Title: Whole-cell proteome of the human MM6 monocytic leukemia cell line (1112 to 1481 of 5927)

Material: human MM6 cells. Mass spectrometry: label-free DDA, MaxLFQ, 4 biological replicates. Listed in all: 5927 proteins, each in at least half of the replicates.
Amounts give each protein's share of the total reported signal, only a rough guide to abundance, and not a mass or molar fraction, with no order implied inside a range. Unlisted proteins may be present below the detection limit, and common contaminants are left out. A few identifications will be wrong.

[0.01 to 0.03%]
AASDHPPT
ABCB10
ABRACL
ACACA
ACAD9
ACO1
ACP1
ACTBL2
ACTL6A
ACTR1B
ADNP
ADPGK
ADRM1
ADSL
AK1
AK3
AKAP17A
AKR1B1
AP2B1
AP2M1
AP3B1
AP3D1
APOBR
AQR
ARFGAP2
ARFGEF1
ARGLU1
ARHGAP17
ARID1A
ASAH1
ASCC3
ATP5F1D
ATP5MG
ATP6V1C1
ATP6V1E1
BAG2
BID
BLMH
BLVRA
BLVRB
BPNT1
BRD4
BTF3L4
BTK
C9orf78
CAB39
CAPNS1
CARHSP1
CARS1
CASP1
CCDC124
CDC73
CDK11B/CDK11A
CDK4
CDK6
CDV3
CELF2
CENPF
CEP170
CHMP4B
CIAPIN1
CIP29
CKB
CLIP1
CLPB
CLPX
CNP
COMMD2
COMT
COPG2
COPS4
CORO1B
COX5B
CPOX
CPSF1
CPSF3
CRIP1
CRYBG1
CSK
CSNK2B
CUL1
CYB5R3
DARS2
DCTPP1
DCXR
DDX42
DFFA
DHCR24
DIAPH2
DNAAF5
DNAJA2
DNAJB1
DNAJB11
DPP7
DRG1
DYNC1I2
EBNA1BP2
ECHDC1
EEF1E1
EIF4A2
ELMO1
ELOA
EMD
ERLIN1
ESD
EXOC4
EXOSC10
FKBP2
FKBP5
FLOT1
FLOT2
FNBP1
FTSJ3
GALK1
GAPVD1
GATAD2A
GBF1
GET3
GFPT1
GGH
GIGYF2
GLB1
GLG1
GLS
GMFG
GNG5
GOLGB1
GRSF1
GRWD1
GSTM3
GTF3A
GTPBP4
H1-4
H3-7
HAT1
HDGFL2
HM13
HMGB3
HMGCS1
HPRT1
HYPK
IDH3B
IDI1
ILK
ILKAP
IMPDH1
ISYNA1
ITGA4
ITGB1
KDM1A
KIF11
KLC1
LACTB2
LIMS1
LRRC40
LSM8
LTN1
LUC7L3
LYN
MAD1L1
MAN2C1
MAP2K2
MAPK1
MAPK14
MAPKAPK2
MAT2B
MCMBP
MESD
MGST3
MMS19
MRE11
MRPL46
MRPS5
MSH2
MTHFD2
MTX1
MYOF
NAA10
NAA50
NANS
NCF1/NCF1B/NCF1C
NCKAP1L
NDUFB10
NDUFS1
NDUFS2
NOC2L
NOC3L
NPM3
NUDT5
NUP107
NUP133
NUP153
NUP160
NUP214
NUP50
NUP54
NUP62
NUP85
NUTF2
OGT
OSBP
OXCT1
P3H1
P4HA1
PACSIN2
PAPOLA
PCID2
PDAP1
PDCD4
PDXK
PECAM1
PEPD
PES1
PFDN1
PFKM
PGAM5
PICALM
PLA2G4A
PLOD1
PLOD3
PLRG1
PM20D2
PNPO
POLR1A
POMP
POP1
POR
PPIF
PPP2R2A
PPP2R5D
PPP3CA
PPP5C
PPT1
PRKAR2A
PRKCD
PRPF3
PRPF4
PSMB3
PSMD4
PSMD5
PSMD8
PSPC1
PTK2B
PTPN1
PTRHD1
PUM3
PWP2
PYCR2
RAB1B
RAB3GAP2
RAB5C
RAB6A
RAC1
RAD50
RBM10
RBM26
RCN1
RCSD1
RIF1
RNF114
RNF213
RPA1
RPA2
RPL36AL
RPL38
RPS24
RPS29
RRP1
RRP1B
SACM1L
SAMM50
SARS1
SARS2
SCRIB
SDHB
SEC13
SEC16A
SEC22B
SEC23IP
SEC24C
SERPINB8
SF3B4
SF3B5
SGTA
SKIC8
SLC1A5
SLC25A3
SMARCD2
SMS
SMU1
SNRPB/SNRPN
SNRPD1
SNRPD3
SNTB1
SNW1
SNX1
SNX2
SNX5
SPART
SPCS2
SPN
SPTLC1
SQSTM1
SRP54
SRPK1
SRRM1
SRSF5
SRSF9
STAG2
STAT3
STIM1
STING1
STUB1
SUPT5H
SWAP70
TAF15
TAOK3
TBCD
TBCE
TBL3
TFAM
TIMM13
TIMM50
TIPRL
TMA7
TMED9
TMEM33
TMPO
TMX2
TNFAIP8
TOMM20
TOMM40
TPP1
TPSAB1/TPSB2
TRIM4
TRIP12
TRMT10C
TTC1
TUBA1A
TUBB4A
TUBG1/TUBG2
TXLNA
TXNDC17
TXNRD1
TYMP
UAP1L1
UBE2O
UBL5
UBQLN1
UBXN1
UBXN7
UCK2
UFC1
UQCRFS1/UQCRFS1P1
USP15
USP9X
VASP
WDR12
WDR36
WDR43
WNK1
XAB2
XPO7
XPOT
YLPM1
YTHDF2
YY1
ZC3H15
ZFR
ZNF638